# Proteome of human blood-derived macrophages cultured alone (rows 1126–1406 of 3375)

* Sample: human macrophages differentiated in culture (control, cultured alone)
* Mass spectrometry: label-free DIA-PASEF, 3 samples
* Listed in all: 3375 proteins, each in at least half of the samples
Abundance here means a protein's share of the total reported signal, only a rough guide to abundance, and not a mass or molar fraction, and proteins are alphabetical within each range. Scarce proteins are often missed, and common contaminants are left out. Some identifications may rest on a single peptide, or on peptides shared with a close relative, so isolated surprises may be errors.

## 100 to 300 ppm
gene	description
AKR1B1	Aldo-keto reductase family 1 member B1
ALDH5A1	Succinate-semialdehyde dehydrogenase, mitochondrial
ALDH6A1	Methylmalonate-semialdehyde/malonate-semialdehyde dehydrogenase [acylating], mitochondrial
ANKFY1	Rabankyrin-5
ARHGAP30	Rho GTPase-activating protein 30
ARHGEF2	Rho guanine nucleotide exchange factor 2
CARD19	Caspase recruitment domain-containing protein 19
CKAP5	Cytoskeleton-associated protein 5
CLCC1	Chloride channel CLIC-like protein 1
DNM2	Dynamin-2
ELMOD2	ELMO domain-containing protein 2
ETFDH	Electron transfer flavoprotein-ubiquinone oxidoreductase, mitochondrial
GAPVD1	GTPase-activating protein and VPS9 domain-containing protein 1
GHITM	Growth hormone-inducible transmembrane protein
HCCS	Holocytochrome c-type synthase
HLA-DMB	HLA class II histocompatibility antigen, DM beta chain
IDH3A	Isocitrate dehydrogenase [NAD] subunit alpha, mitochondrial
IPO4	Importin-4
LAIR1/LAIR2	Leukocyte-associated immunoglobulin-like receptor 1
LAMTOR1	Ragulator complex protein LAMTOR1
LMNB2	Lamin-B2
MCM3	DNA replication licensing factor MCM3
MCM6	DNA replication licensing factor MCM6
PAFAH1B3	Platelet-activating factor acetylhydrolase IB subunit alpha1
PAICS	Bifunctional phosphoribosylaminoimidazole carboxylase/phosphoribosylaminoimidazole succinocarboxamide synthetase
PFKP	ATP-dependent 6-phosphofructokinase, platelet type
PLCG2	1-phosphatidylinositol 4,5-bisphosphate phosphodiesterase gamma-2
RAB27A	Ras-related protein Rab-27A
RCC2	Protein RCC2
RPS28	Small ribosomal subunit protein eS28
SEPTIN7	Septin-7
SPTLC1	Serine palmitoyltransferase 1
SRM	Spermidine synthase
STAT3	Signal transducer and activator of transcription 3
STX11	Syntaxin-11
TMED5	Transmembrane emp24 domain-containing protein 5
TXN	Thioredoxin
UBR4	E3 ubiquitin-protein ligase UBR4
UCHL5	Ubiquitin carboxyl-terminal hydrolase isozyme L5

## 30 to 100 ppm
gene	protein
AARS2	Alanine--tRNA ligase, mitochondrial
ABCC1	Multidrug resistance-associated protein 1
ABHD12	Lysophosphatidylserine lipase ABHD12
ACAD8	Isobutyryl-CoA dehydrogenase, mitochondrial
ACP1	Low molecular weight phosphotyrosine protein phosphatase
ADAM9	Disintegrin and metalloproteinase domain-containing protein 9
ADH5	Alcohol dehydrogenase class-3
AFG3L2	Mitochondrial inner membrane m-AAA protease component AFG3L2
ALAD	Delta-aminolevulinic acid dehydratase
ALDH3B1	Aldehyde dehydrogenase family 3 member B1
ALOX15B	Polyunsaturated fatty acid lipoxygenase ALOX15B
ALYREF	THO complex subunit 4
ANKRD22	Ankyrin repeat domain-containing protein 22
AP3B1	AP-3 complex subunit beta-1
API5	Apoptosis inhibitor 5
APOBEC3A	DNA dC->dU-editing enzyme APOBEC-3A
ARFGEF2	Brefeldin A-inhibited guanine nucleotide-exchange protein 2
ARHGAP18	Rho GTPase-activating protein 18
ARHGAP4	Rho GTPase-activating protein 4
ARHGAP9	Rho GTPase-activating protein 9
ARHGEF6	Rho guanine nucleotide exchange factor 6
ARL1	ADP-ribosylation factor-like protein 1
ASCC2	Activating signal cointegrator 1 complex subunit 2
BCAT2	Branched-chain-amino-acid aminotransferase, mitochondrial
BCL2L1	Bcl-2-like protein 1
BIN2	Bridging integrator 2
BSCL2	Seipin
C1QC	Complement C1q subcomponent subunit C
CAB39	Calcium-binding protein 39
CCDC47	PAT complex subunit CCDC47
CD36	Platelet glycoprotein 4
CD47	Leukocyte surface antigen CD47
CD59	CD59 glycoprotein
CD84	SLAM family member 5
CD9	CD9 antigen
CLIC4	Chloride intracellular channel protein 4
CLPB	Mitochondrial disaggregase
CMPK2	UMP-CMP kinase 2, mitochondrial
COPS2	COP9 signalosome complex subunit 2
COTL1	Coactosin-like protein
CPM	Carboxypeptidase M
CPOX	Oxygen-dependent coproporphyrinogen-III oxidase, mitochondrial
CPSF7	Cleavage and polyadenylation specificity factor subunit 7
CSNK2A2	Casein kinase II subunit alpha'
CTSA	Lysosomal protective protein
CTSL	Procathepsin L
CYP2S1	Cytochrome P450 2S1
DBNL	Drebrin-like protein
DDAH2	Putative hydrolase DDAH2
DDRGK1	DDRGK domain-containing protein 1
DDX21	Nucleolar RNA helicase 2
DENND4C	DENN domain-containing protein 4C
DERL2	Derlin-2
DMXL2	DmX-like protein 2
DNAJB1	DnaJ homolog subfamily B member 1
DOK2	Docking protein 2
DPM1	Dolichol-phosphate mannosyltransferase subunit 1
DPYD	Dihydropyrimidine dehydrogenase [NADP(+)]
DTX3L	E3 ubiquitin-protein ligase DTX3L
ECPAS	Proteasome adapter and scaffold protein ECM29
EDC4	Enhancer of mRNA-decapping protein 4
EIF2B3	Translation initiation factor eIF2B subunit gamma
EIF3M	Eukaryotic translation initiation factor 3 subunit M
EMC8	ER membrane protein complex subunit 8
ENPP4	Bis(5'-adenosyl)-triphosphatase ENPP4
ERG28	Ergosterol biosynthetic protein 28 homolog
FECH	Ferrochelatase, mitochondrial
FGR	Tyrosine-protein kinase Fgr
FLOT2	Flotillin-2
FNTA	Protein farnesyltransferase/geranylgeranyltransferase type-1 subunit alpha
FRMD8	FERM domain-containing protein 8
FXR2	RNA-binding protein FXR2
G3BP1	Ras GTPase-activating protein-binding protein 1
GALC	Galactocerebrosidase
GBE1	1,4-alpha-glucan-branching enzyme
GBF1	Golgi-specific brefeldin A-resistance guanine nucleotide exchange factor 1
GCH1	GTP cyclohydrolase 1
GCN1	Stalled ribosome sensor GCN1
GFUS	GDP-L-fucose synthase
GLUL	Glutamine synthetase
GMIP	GEM-interacting protein
GNAS	Guanine nucleotide-binding protein G(s) subunit alpha isoforms short
GPAT3	Glycerol-3-phosphate acyltransferase 3
GPX4	Phospholipid hydroperoxide glutathione peroxidase GPX4
GSDME	Gasdermin-E
H1-5	Histone H1.5
HCFC1	Host cell factor 1
HERC4	Probable E3 ubiquitin-protein ligase HERC4
HNRNPD	Heterogeneous nuclear ribonucleoprotein D0
HTATIP2	Protein HTATIP2
HUWE1	E3 ubiquitin-protein ligase HUWE1
IDH3B	Isocitrate dehydrogenase [NAD] subunit beta, mitochondrial
IFI16	Gamma-interferon-inducible protein 16
IFIT3	Interferon-induced protein with tetratricopeptide repeats 3
IKBIP	Inhibitor of nuclear factor kappa-B kinase-interacting protein
IMPA1	Inositol monophosphatase 1
ISG15	Ubiquitin-like protein ISG15
ITGAL	Integrin alpha-L
IVD	Isovaleryl-CoA dehydrogenase, mitochondrial
KIF5B	Kinesin-1 heavy chain
LACTB2	Endoribonuclease LACTB2
LHPP	Phospholysine phosphohistidine inorganic pyrophosphate phosphatase
LILRB1	Leukocyte immunoglobulin-like receptor subfamily B member 1
LIPA	Lysosomal acid lipase/cholesteryl ester hydrolase
LMAN2L	VIP36-like protein
LNPK	Endoplasmic reticulum junction formation protein lunapark
LRRC59	Leucine-rich repeat-containing protein 59
LSM14A	Protein LSM14 homolog A
LST1	Leukocyte-specific transcript 1 protein
MAPK14	Mitogen-activated protein kinase 14
MCM7	DNA replication licensing factor MCM7
MFN2	Mitofusin-2
MGAT1	Alpha-1,3-mannosyl-glycoprotein 2-beta-N-acetylglucosaminyltransferase
MGST1	Microsomal glutathione S-transferase 1
MIF	Macrophage migration inhibitory factor
MRPS24	Small ribosomal subunit protein uS3m
MT-CO1	Cytochrome c oxidase subunit 1
MT-CYB	Cytochrome b
MTDH	Protein LYRIC
MTHFD1L	Monofunctional C1-tetrahydrofolate synthase, mitochondrial
MVD	Diphosphomevalonate decarboxylase
MYO1C	Unconventional myosin-Ic
MYO9B	Unconventional myosin-IXb
NAGLU	Alpha-N-acetylglucosaminidase
NAT10	RNA cytidine acetyltransferase
NCKAP1L	Nck-associated protein 1-like
NDUFB3	NADH dehydrogenase [ubiquinone] 1 beta subcomplex subunit 3
NDUFB8	NADH dehydrogenase [ubiquinone] 1 beta subcomplex subunit 8, mitochondrial
NDUFS7	NADH dehydrogenase [ubiquinone] iron-sulfur protein 7, mitochondrial
NFKB2	Nuclear factor NF-kappa-B p100 subunit
NT5C2	Cytosolic purine 5'-nucleotidase
NUB1	NEDD8 ultimate buster 1
OAS2	2'-5'-oligoadenylate synthase 2
OGFR	Opioid growth factor receptor
OTULIN	Ubiquitin thioesterase otulin
OTULINL	Inactive ubiquitin thioesterase OTULINL
PAK2	Serine/threonine-protein kinase PAK 2
PAPSS1	Bifunctional 3'-phosphoadenosine 5'-phosphosulfate synthase 1
PARP4	Protein mono-ADP-ribosyltransferase PARP4
PARP9	Protein mono-ADP-ribosyltransferase PARP9
PCCB	Propionyl-CoA carboxylase beta chain, mitochondrial
PCYT1A	Choline-phosphate cytidylyltransferase A
PDCD6	Programmed cell death protein 6
PDE12	2',5'-phosphodiesterase 12
PDE4DIP	Myomegalin
PDHB	Pyruvate dehydrogenase E1 component subunit beta, mitochondrial
PDPR	Pyruvate dehydrogenase phosphatase regulatory subunit, mitochondrial
PDXP	Chronophin
PEX11B	Peroxisomal membrane protein 11B
PKLR	Pyruvate kinase PKLR
PLA2G15	Lysosomal phospholipase A and acyltransferase
PLIN3	Perilipin-3
PNPO	Pyridoxine-5'-phosphate oxidase
PRDX5	Peroxiredoxin-5, mitochondrial
PREP	Prolyl endopeptidase
PRICKLE4	Prickle-like protein 4
PRKAA1	5'-AMP-activated protein kinase catalytic subunit alpha-1
PSMD7	26S proteasome non-ATPase regulatory subunit 7
PSMD8	26S proteasome non-ATPase regulatory subunit 8
PSMF1	Proteasome inhibitor PI31 subunit
PSTPIP2	Proline-serine-threonine phosphatase-interacting protein 2
PTMA	Prothymosin alpha
RAB1A	Ras-related protein Rab-1A
RAB3GAP2	Rab3 GTPase-activating protein non-catalytic subunit
RAB4A	Ras-related protein Rab-4A
RABL6	Rab-like protein 6
RAD23B	UV excision repair protein RAD23 homolog B
RALA	Ras-related protein Ral-A
RDX	Radixin
RELA	Transcription factor p65
RER1	Protein RER1
RFT1	Man(5)GlcNAc(2)-PP-dolichol translocation protein RFT1
RIPK2	Receptor-interacting serine/threonine-protein kinase 2
RNPS1	RNA-binding protein with serine-rich domain 1
ROCK1	Rho-associated protein kinase 1
RPL22	Large ribosomal subunit protein eL22
RPS19	Small ribosomal subunit protein eS19
RPS4X	Small ribosomal subunit protein eS4, X isoform
RRM2B	Ribonucleoside-diphosphate reductase subunit M2 B
RTCB	RNA-splicing ligase RtcB homolog
SARS2	Serine--tRNA ligase, mitochondrial
SBF1	Myotubularin-related protein 5
SCAMP3	Secretory carrier-associated membrane protein 3
SDHB	Succinate dehydrogenase [ubiquinone] iron-sulfur subunit, mitochondrial
SEC23B	Protein transport protein Sec23B
SEC23IP	SEC23-interacting protein
SEPTIN11	Septin-11
SERPINB8	Serpin B8
SF3A3	Splicing factor 3A subunit 3
SIGLEC1	Sialoadhesin
SKIC3	Superkiller complex protein 3
SLC27A4	Long-chain fatty acid transport protein 4
SLIRP	SRA stem-loop-interacting RNA-binding protein, mitochondrial
SMARCC2	SWI/SNF complex subunit SMARCC2
SMC1A	Structural maintenance of chromosomes protein 1A
SNRPD3	Small nuclear ribonucleoprotein Sm D3
SNX9	Sorting nexin-9
SPAG9	C-Jun-amino-terminal kinase-interacting protein 4
SPP1	Osteopontin
SPTAN1	Spectrin alpha chain, non-erythrocytic 1
SRP68	Signal recognition particle subunit SRP68
SSR3	Translocon-associated protein subunit gamma
STARD3NL	STARD3 N-terminal-like protein
SUCLG2	Succinate--CoA ligase [GDP-forming] subunit beta, mitochondrial
TAOK3	Serine/threonine-protein kinase TAO3
TAPBPL	Tapasin-related protein
TARS2	Threonine--tRNA ligase, mitochondrial
TECR	Very-long-chain enoyl-CoA reductase
TGFB1	Transforming growth factor beta-1 proprotein
TICAM2/TMED7	TIR domain-containing adapter molecule 2
TIMM44	Mitochondrial import inner membrane translocase subunit TIM44
TM9SF1	Transmembrane 9 superfamily member 1
TM9SF2	Transmembrane 9 superfamily member 2
TMEM104	Transmembrane protein 104
TMEM123	Porimin
TMEM38B	Trimeric intracellular cation channel type B
TMX4	Thioredoxin-related transmembrane protein 4
TRADD	Tumor necrosis factor receptor type 1-associated DEATH domain protein
TRAPPC5	Trafficking protein particle complex subunit 5
TRIM21	E3 ubiquitin-protein ligase TRIM21
TTC39B	Tetratricopeptide repeat protein 39B
TWF1	Twinfilin-1
TXNDC12	Thioredoxin domain-containing protein 12
TYROBP	TYRO protein tyrosine kinase-binding protein
UBA6	Ubiquitin-like modifier-activating enzyme 6
UBA7	Ubiquitin-like modifier-activating enzyme 7
UBE2K	Ubiquitin-conjugating enzyme E2 K
UBQLN4	Ubiquilin-4
UCHL3	Ubiquitin carboxyl-terminal hydrolase isozyme L3
UQCR10	Cytochrome b-c1 complex subunit 9
UROD	Uroporphyrinogen decarboxylase
VAMP5	Vesicle-associated membrane protein 5
VPS13C	Intermembrane lipid transfer protein VPS13C
VPS16	Vacuolar protein sorting-associated protein 16 homolog
VPS18	Vacuolar protein sorting-associated protein 18 homolog
VPS33B	Vacuolar protein sorting-associated protein 33B
VPS4A	Vacuolar protein sorting-associated protein 4A
VPS4B	Vacuolar protein sorting-associated protein 4B
VWA5A	von Willebrand factor A domain-containing protein 5A
WASHC5	WASH complex subunit 5
WDR77	Methylosome protein WDR77
ZFPL1	Zinc finger protein-like 1